Title: Senp1 (Sentrin-specific protease 1) in Mus musculus

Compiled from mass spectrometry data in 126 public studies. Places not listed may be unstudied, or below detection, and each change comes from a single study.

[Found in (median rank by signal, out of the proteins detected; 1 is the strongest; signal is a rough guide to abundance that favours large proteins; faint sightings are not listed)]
* Th17 cells; rank 930 of 6000 (1 study)
* activated CD4+ T cells; rank 1500 of 4600 (2 studies, 1300 to 1600)
* ML-1 cells; rank 1900 of 7000 (1 study)
* naive CD4+ T cells; rank 1700 of 4200 (2 studies)
* lymph node T cells; rank 2500 of 7000 (1 study)
* spermatogonia; rank 2300 of 5900 (2 studies, 1500 to 3200)
* γδT17 cells; rank 2400 of 6100 (1 study)
* C2C12 cells; rank 2900 of 7200 (1 study)
* activated splenocytes; rank 2400 of 5000 (1 study)
* IMG microglial cells; rank 3000 of 7700 (2 studies, 1800 to 4200)
* mIMCD-3 cells; rank 2400 of 4700 (1 study)
* induced regulatory T cells; rank 2200 of 3800 (1 study)
* hepatoma cells; rank 3400 of 8600 (1 study)
* round spermatids; rank 3100 of 7000 (1 study)
* spermatocytes; rank 3100 of 7000 (1 study)
* T cells; rank 3100 of 6800 (2 studies, 2400 to 3800)
* naive CD8+ T cells; rank 2600 of 4700 (2 studies, 2600 to 2700)
* blood progenitor cells; rank 3500 of 8300 (1 study)
* retinal progenitor cells; rank 2600 of 4700 (1 study)
* MutuDC cells; rank 3100 of 6400 (1 study)
* bone marrow inflammatory monocytes; rank 3200 of 6700 (1 study)
* CGR8 cells; rank 3000 of 6000 (1 study)
* B cells; rank 3300 of 6800 (2 studies, 3000 to 3600)
* CD4+ T cells; rank 3400 of 7100 (7 studies, 2500 to 3800)
* GT1-7 cells; rank 2600 of 4200 (1 study)
* CD8+ T cells; rank 3400 of 6800 (8 studies, middle half 2600 to 3700)
* embryonic stem cells; rank 3100 of 5900 (14 studies, middle half 2900 to 3300)
* AML cells; rank 3100 of 5600 (1 study)
* spleen B cells; rank 3200 of 5900 (2 studies, 3100 to 3300)
* BV-2 cells; rank 3300 of 6200 (3 studies, 2500 to 5000)
* activated B cells; rank 3700 of 7800 (2 studies, 3600 to 3800)
* kidney medullary cells; rank 2800 of 4200 (1 study)
* pluripotent stem cells; rank 3600 of 7000 (1 study)
* Neuro-2a cells; rank 3700 of 7200 (2 studies)
* BMA3.1A7 cells; rank 3300 of 5500 (1 study)
* small cell lung cancer cells; rank 3400 of 5700 (1 study)
* Th2 cells; rank 3800 of 7200 (2 studies, 3300 to 4300)
* natural killer cells; rank 3100 of 4600 (1 study)
* J774A.1 cells; rank 3500 of 5900 (1 study)
* immortalized macrophages; rank 3200 of 4900 (1 study)
* bone marrow-derived macrophages; rank 4100 of 7800 (3 studies, 4000 to 5600)
* MEF cells; rank 3300 of 5100 (1 study)
* E0771 cells; rank 3600 of 6000 (1 study)
* immortalized bone marrow-derived macrophages; rank 3600 of 5700 (2 studies, 2900 to 4400)
* Hepa 1-6 cells; rank 4200 of 7800 (1 study)
* colon epithelial cells; rank 4200 of 7700 (1 study)
* thymus; rank 4400 of 7900 (2 studies, 4100 to 4700)
* colon epithelium (Mus musculus with Citrobacter rodentium); rank 4000 of 6300 (1 study)
* anterior presomitic mesoderm; rank 4400 of 7500 (1 study)
* somites; rank 4400 of 7500 (1 study)
* glomeruli; rank 5000 of 9700 (1 study)
* lung adenocarcinoma cells; rank 3800 of 5500 (1 study)
* embryonic fibroblasts; rank 4400 of 7300 (8 studies, middle half 3800 to 4900)
* paw skin; rank 4300 of 6900 (2 studies, 4200 to 4400)
* head; rank 4000 of 5800 (1 study)
* posterior presomitic mesoderm; rank 4500 of 7400 (1 study)
* spinal cord stem cell cultures; rank 4800 of 7700 (1 study)
* spleen; rank 4900 of 8100 (4 studies, 3000 to 5800)
* podocytes; rank 4800 of 7400 (1 study)
* embryo head; rank 4800 of 7400 (1 study)
* microglia; rank 5100 of 8300 (2 studies, 3900 to 6300)
* NIH-3T3 cells; rank 4600 of 6800 (2 studies)
* hematopoietic progenitor cells; rank 4600 of 6600 (1 study)
* kidney; rank 4700 of 6800 (1 study)
* fibroblasts; rank 5100 of 7900 (1 study)
* MIN6 cells; rank 5400 of 8300 (1 study)
* testis; rank 6000 of 9600 (2 studies, 4900 to 7000)
* lung; rank 5800 of 9100 (2 studies, 4900 to 6700)
* spinal cord macrophages; rank 5700 of 8400 (1 study)

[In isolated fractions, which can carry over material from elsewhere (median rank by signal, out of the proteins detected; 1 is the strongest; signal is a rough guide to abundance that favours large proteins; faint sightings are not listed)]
* pluripotent stem cells, chromatin; rank 650 of 5600 (1 study)
* embryonic stem cells, chromatin; rank 710 of 6100 (2 studies, 670 to 740)
* C2C12 cells, nucleus; rank 690 of 5800 (1 study)
* mesothelial cells, membranes; rank 990 of 6000 (1 study)
* embryonic stem cells, nucleus; rank 1700 of 6700 (1 study)
* small intestinal epithelial cells, membranes; rank 1900 of 6400 (1 study)

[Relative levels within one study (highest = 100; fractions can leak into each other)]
* microglia 100, BV-2 cells 50, cultured microglia 10
* fractions of neural stem cells: nucleus 100, whole 46, cytosol 20

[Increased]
* mouse embryonic fibroblasts and early iPSC colonies during reprogramming with Yamanaka factors | CYLD-deficient vs wild-type, day 4 of reprogramming | 1.5x (n=3)
* whole lung of C57BL/6 mice | old (24 months) vs young (3 months) | quantified only in old (n=4)
* mouse embryonic fibroblast (MEF) cells | osmotic stress (sucrose 450 mosm/L, 24 h) vs control medium, both mock transfected | 2.2x (n=5)
* mouse embryonic fibroblast (MEF) cells | osmotic stress (sucrose 450 mosm/L, 24 h) vs control medium, both Bpgm knockdown | 2.1x (n=5)
* pancreas of mice | cerulein-induced acute pancreatitis vs sham | 2x (n=6)
* sorted male germ cells from mouse testis | zygotene vs leptotene spermatocytes | 1.5x (n=3)

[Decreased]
* immortalized mouse embryonic fibroblasts | Clpp knockout vs control, both with non-targeting siRNA | quantified only in control (n=3)
* immortalized mouse embryonic fibroblasts | Lonp1 siRNA knockdown (48 h) vs non-targeting siRNA | quantified only in control (n=3)
* immortalized mouse embryonic fibroblasts | Clpp knockout plus Lonp1 knockdown vs control | quantified only in control (n=3)
* epiblast-like cells differentiated for 48 h from mouse J1 embryonic stem cells vs naive mouse J1 embryonic stem cells cultured in 2i/LIF | epiblast-like cells (48 h differentiation) vs naive embryonic stem cells, both wild type | 1.7x (n=3)
* cultured primary mouse mast cells | IgE and IL-4 vs untreated | 1.6x (n=4)

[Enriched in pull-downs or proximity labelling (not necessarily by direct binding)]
* TurboID streptavidin pull-downs from mouse embryonic fibroblast cells | TurboID pull-down vs general negative control | 3.6x (n=5)
* nuclear extracts of mouse embryonic stem cells incubated with beads | Klf2 pull-down vs control pull-down | 2.2x (n=2, technical repeats)

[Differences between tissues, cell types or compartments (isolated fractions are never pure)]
* mouse neural stem cells | nucleus vs cytosol | 4.8x higher (n=4)

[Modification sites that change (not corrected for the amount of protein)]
* S117 phosphorylation (P59110): ULK1/ULK2 double knockout mouse embryonic fibroblasts | human ULK1 re-expression vs vector control, both starved in HBSS | 2.5x higher (n=5)
* S157 phosphorylation (P59110): Erk1-knockout, Erk2-null mouse embryonic stem cells expressing analogue-sensitive Erk2 Q103A and inducible cRAF-ErT2 | 4OHT induction of cRAF-ErT2 (2 h) vs non-induced, both with DMSO | 2.3x higher (n=3)
* S157 phosphorylation (P59110): Erk1-knockout, Erk2-null mouse embryonic stem cells expressing analogue-sensitive Erk2 Q103A and inducible cRAF-ErT2 | 1-NM-PP1 vs DMSO pretreatment, both with 4OHT induction | 2.1x lower (n=3)
* S157 phosphorylation (P59110): quiescent primary lung fibroblasts from mice, grown to confluence in culture | 32 °C vs 37 °C, both in 350 mOsm/l medium | 1.3x lower (n=2)
* S57 phosphorylation (P59110): mouse embryonic stem cells grown in SILAC medium | etoposide (0.5 µM, 4 h) vs untreated | 2.7x higher (n=2)
* S64 phosphorylation (P59110): mouse embryonic stem cells (E14TG2a) differentiated towards epiblast-like cells | 24 h of epiblast-like cell induction vs untreated | 3.2x higher (n=4)